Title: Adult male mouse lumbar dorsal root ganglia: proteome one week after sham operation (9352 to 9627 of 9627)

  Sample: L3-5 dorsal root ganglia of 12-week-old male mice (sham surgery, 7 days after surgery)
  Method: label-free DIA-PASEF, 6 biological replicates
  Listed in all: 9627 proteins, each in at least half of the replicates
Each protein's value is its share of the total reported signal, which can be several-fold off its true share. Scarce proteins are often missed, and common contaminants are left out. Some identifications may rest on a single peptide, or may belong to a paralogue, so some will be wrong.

rank,gene,share (ppm),detected_in
9352,Abhd15,2.3,4/6
9353,Pcolce2,2.3,4/6
9354,Kmt5a,2.3,5/6
9355,Frmd4b,2.3,6/6
9356,Epm2a,2.3,3/6
9357,Pms2,2.3,3/6
9358,Lpar3,2.3,3/6
9359,Lin54,2.3,6/6
9360,Parp16,2.3,5/6
9361,Chst8,2.3,4/6
9362,Sema6c,2.3,4/6
9363,Ripor2,2.3,6/6
9364,Slc19a2,2.3,4/6
9365,Slc31a2,2.3,5/6
9366,Zdhhc18,2.3,5/6
9367,Hpgd,2.2,6/6
9368,Ccdc117,2.2,4/6
9369,Tstd2,2.2,5/6
9370,Calml4,2.2,3/6
9371,Frmd5,2.2,5/6
9372,Trim37,2.2,5/6
9373,Lats2,2.2,3/6
9374,Ext1,2.2,5/6
9375,Cpm,2.2,4/6
9376,Zcchc4,2.2,4/6
9377,Lzts3,2.2,4/6
9378,Afap1l1,2.2,5/6
9379,Adh7,2.2,4/6
9380,Cd1d1,2.2,4/6
9381,Col27a1,2.2,4/6
9382,Pla2g3,2.2,6/6
9383,Ash1l,2.2,5/6
9384,Proz,2.2,5/6
9385,Slc26a6,2.2,6/6
9386,Pinx1,2.2,4/6
9387,Tafazzin,2.1,3/6
9388,Trps1,2.1,5/6
9389,Srfbp1,2.1,6/6
9390,Ankrd34c,2.1,5/6
9391,Fbxw2,2.1,4/6
9392,Matcap2,2.1,3/6
9393,Slc48a1,2.1,3/6
9394,Arhgef5,2.1,6/6
9395,Bsn,2.1,4/6
9396,Kat14,2.1,4/6
9397,Prr3,2.1,3/6
9398,Fbln7,2.1,4/6
9399,Pomp,2.1,4/6
9400,Zbtb33,2.1,6/6
9401,Znf316,2.1,4/6
9402,Adrbk2,2.1,3/6
9403,Otulinl,2.1,3/6
9404,Homez,2,3/6
9405,Ssh1,2,4/6
9406,Dclk3,2,4/6
9407,Hps4,2,5/6
9408,Rnf216,2,3/6
9409,Rnf139,2,3/6
9410,Hdac9,2,3/6
9411,Drgx,2,5/6
9412,Serpinb5,2,4/6
9413,Ncapd2,2,5/6
9414,Ralgds,2,4/6
9415,Wdr76,2,5/6
9416,Elof1,2,3/6
9417,Slx4ip,2,3/6
9418,Rreb1,2,5/6
9419,Unc13d,2,4/6
9420,Nhsl1,2,4/6
9421,Gmeb1,2,3/6
9422,Stradb,2,3/6
9423,Adck2,2,5/6
9424,Efs,2,6/6
9425,Cep78,1.9,3/6
9426,Clca3a1,1.9,4/6
9427,Repin1,1.9,5/6
9428,Klhl24,1.9,4/6
9429,Nts,1.9,4/6
9430,Pla2g12a,1.9,3/6
9431,Cbln2,1.9,3/6
9432,Samd15,1.9,3/6
9433,Mnda,1.9,3/6
9434,H2-T23,1.9,6/6
9435,Cracr2b,1.9,6/6
9436,Pkp1,1.9,3/6
9437,Tank,1.9,4/6
9438,Ros1,1.9,4/6
9439,Neu3,1.9,3/6
9440,Gpsm3,1.9,3/6
9441,Trpm2,1.9,4/6
9442,Tmod4,1.9,3/6
9443,Rangrf,1.9,5/6
9444,Atg4d,1.8,4/6
9445,Znf654,1.8,4/6
9446,Rhbdd3,1.8,4/6
9447,Ccnd3,1.8,3/6
9448,Cir1,1.8,3/6
9449,Nav3,1.8,3/6
9450,Rev1,1.8,3/6
9451,Foxd2,1.8,6/6
9452,Dcaf12,1.8,4/6
9453,Ccdc184,1.8,4/6
9454,Ly6a,1.8,3/6
9455,Nemp2,1.8,3/6
9456,Dlgap3,1.8,3/6
9457,Prkag3,1.8,3/6
9458,Hyal1,1.8,4/6
9459,Slc16a6,1.8,5/6
9460,Rsad2,1.8,3/6
9461,Adcy7,1.8,6/6
9462,Ddit4,1.8,4/6
9463,Fam53c,1.8,3/6
9464,Tmem39b,1.8,4/6
9465,Peg10,1.8,3/6
9466,Tgfa,1.8,3/6
9467,Ino80b,1.7,4/6
9468,Shd,1.7,4/6
9469,Hbp1,1.7,6/6
9470,Ncapd3,1.7,4/6
9471,Orc3,1.7,6/6
9472,Zfand3,1.7,3/6
9473,Ube2e3,1.7,4/6
9474,Tnrc6c,1.7,5/6
9475,Card9,1.7,4/6
9476,Slx4,1.7,4/6
9477,Klhdc9,1.7,4/6
9478,Nmes1,1.7,5/6
9479,Ngrn,1.7,4/6
9480,Rfng,1.7,3/6
9481,Tcea2,1.7,4/6
9482,Lsm11,1.7,3/6
9483,Slco1a6,1.7,3/6
9484,Nphp1,1.6,4/6
9485,Lmo4,1.6,6/6
9486,Fzd3,1.6,6/6
9487,Nectin3,1.6,4/6
9488,Rnf26,1.6,3/6
9489,Rell2,1.6,6/6
9490,Setdb2,1.6,3/6
9491,Suz12,1.6,6/6
9492,Cetn4,1.6,5/6
9493,Fbf1,1.6,4/6
9494,Mybl2,1.6,3/6
9495,Entr1,1.6,4/6
9496,Slc19a1,1.6,3/6
9497,Kif7,1.6,4/6
9498,Slitrk5,1.6,4/6
9499,Acot5,1.6,3/6
9500,Bcl2l11,1.6,4/6
9501,Lix1l,1.6,3/6
9502,Sbno2,1.5,3/6
9503,Crem,1.5,3/6
9504,Bend3,1.5,4/6
9505,Kdm2b,1.5,3/6
9506,Saysd1,1.5,5/6
9507,Bhlhe41,1.5,5/6
9508,Spn,1.5,3/6
9509,Ccnl2,1.5,3/6
9510,Bmt2,1.5,3/6
9511,Ankrd45,1.5,6/6
9512,Rexo1,1.5,3/6
9513,Jade1,1.5,4/6
9514,Pik3r3,1.5,3/6
9515,Lcp2,1.5,4/6
9516,Entpd7,1.5,6/6
9517,Nr1d1,1.4,4/6
9518,Med19,1.4,3/6
9519,Dusp19,1.4,4/6
9520,Knop1,1.4,3/6
9521,Ajm1,1.4,3/6
9522,Wbp1l,1.4,5/6
9523,Fstl5,1.4,3/6
9524,Tnfaip3,1.4,3/6
9525,Sft2d3,1.4,3/6
9526,Rwdd2a,1.4,3/6
9527,Map6d1,1.4,4/6
9528,Nap1l2,1.4,4/6
9529,Gabrb3,1.3,4/6
9530,Bst1,1.3,3/6
9531,Fmo4,1.3,3/6
9532,Asic2,1.3,4/6
9533,Ift57,1.3,3/6
9534,Mpg,1.3,5/6
9535,Fat4,1.3,3/6
9536,Pet117,1.3,4/6
9537,Klf3,1.2,4/6
9538,Tlcd3a,1.2,3/6
9539,Phex,1.2,3/6
9540,Iqcj-Schip1/Schip1,1.2,3/6
9541,Ly96,1.2,3/6
9542,Pgap3,1.2,3/6
9543,Zc3hav1l,1.2,3/6
9544,Ppp1r3a,1.2,3/6
9545,F7,1.2,4/6
9546,Rtp4,1.2,3/6
9547,Eme2,1.2,4/6
9548,Spring1,1.2,3/6
9549,Ifnar1,1.2,3/6
9550,Adnp2,1.2,3/6
9551,Iyd,1.2,3/6
9552,Dusp29,1.2,3/6
9553,Tgfb1,1.1,3/6
9554,Alkbh2,1.1,3/6
9555,Kcnc4,1.1,3/6
9556,Mapkbp1,1.1,3/6
9557,Kcnn2/Kcnn3,1.1,4/6
9558,Plekhj1,1.1,3/6
9559,Htr3b,1.1,3/6
9560,Leng9,1.1,6/6
9561,Sac3d1,1.1,3/6
9562,Clec7a,1.1,3/6
9563,Adamts5,1.1,3/6
9564,Anks3,1.1,3/6
9565,Cdhr1,1.1,4/6
9566,Simc1,1.1,5/6
9567,Tmeff2,1.1,3/6
9568,Rps6kl1,1.1,4/6
9569,Aasdh,1,5/6
9570,Fem1c,1,3/6
9571,Htra4,1,4/6
9572,Stk17b,1,3/6
9573,Adcy4,1,4/6
9574,Wnt2b,1,3/6
9575,Znf48,1,3/6
9576,Nsun5,1,3/6
9577,Arl11,0.99,3/6
9578,Phf23,0.98,3/6
9579,Rbm43,0.98,5/6
9580,Fam193b,0.97,4/6
9581,Rara/Rarg,0.96,3/6
9582,Oas3,0.93,3/6
9583,Nedd9,0.91,3/6
9584,Spag1,0.91,3/6
9585,Ankrd10,0.9,3/6
9586,Trdmt1,0.87,4/6
9587,Pip5kl1,0.86,4/6
9588,Ddb2,0.85,3/6
9589,Wsb1,0.84,3/6
9590,Npr3,0.83,5/6
9591,Tmem128,0.83,3/6
9592,Yaf2,0.81,4/6
9593,Tlr2,0.81,3/6
9594,Cflar,0.8,3/6
9595,Zfp2,0.79,3/6
9596,Srrd,0.79,3/6
9597,Wwtr1,0.78,3/6
9598,Mypop,0.77,4/6
9599,Ucp2/Ucp3,0.75,3/6
9600,Zswim5,0.75,3/6
9601,Pyroxd2,0.73,3/6
9602,Ankrd34b,0.73,3/6
9603,Naa60,0.73,3/6
9604,Tmem200a,0.7,3/6
9605,Dpf3,0.7,3/6
9606,Kifc2,0.7,3/6
9607,Gpr151,0.7,3/6
9608,Slc2a9,0.69,4/6
9609,Efna5,0.67,3/6
9610,Ubn1,0.64,3/6
9611,Cntn3,0.62,3/6
9612,Hdac7,0.62,3/6
9613,Spsb1,0.61,3/6
9614,Zmat1,0.59,3/6
9615,B4galt7,0.58,3/6
9616,Cox6a1,0.58,3/6
9617,Flvcr2,0.56,3/6
9618,Chrm2,0.56,3/6
9619,Gramd2b,0.55,3/6
9620,Stab2,0.55,3/6
9621,Flt3,0.55,3/6
9622,Zcchc7,0.52,3/6
9623,Nsun3,0.51,3/6
9624,Vgll4,0.42,3/6
9625,Trerf1,0.41,3/6
9626,Onecut2,0.4,3/6
9627,Taf13,0.4,3/6